## Bacteroides thetaiotaomicron BT_1576 – Putative Pirin family protein

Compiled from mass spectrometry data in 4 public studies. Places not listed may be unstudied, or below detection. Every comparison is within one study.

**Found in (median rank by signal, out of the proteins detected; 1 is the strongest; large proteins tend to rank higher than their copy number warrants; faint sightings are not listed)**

• cultured cells (Bacteroides thetaiotaomicron with Agathobacter rectalis): rank 240 of 2000 (1 study)
• cultured cells: rank 380 of 1900 (4 studies, 260 to 490)

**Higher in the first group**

• BT1221 (G6PDH) deletion vs wild type — whole cells of Bacteroides thetaiotaomicron VPI-5482 — 6.1× (n=6)
• rokA (glucokinase) deletion vs wild type — whole cells of Bacteroides thetaiotaomicron VPI-5482 — 4.3× (n=5)
• rokA deletion in ppGpp0 background vs ppGpp0 alone — whole cells of Bacteroides thetaiotaomicron VPI-5482 — 1.9× (n=6)

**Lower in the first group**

• ppGpp0 in rokA deletion vs rokA deletion alone — whole cells of Bacteroides thetaiotaomicron VPI-5482 — 1.9× (n=5)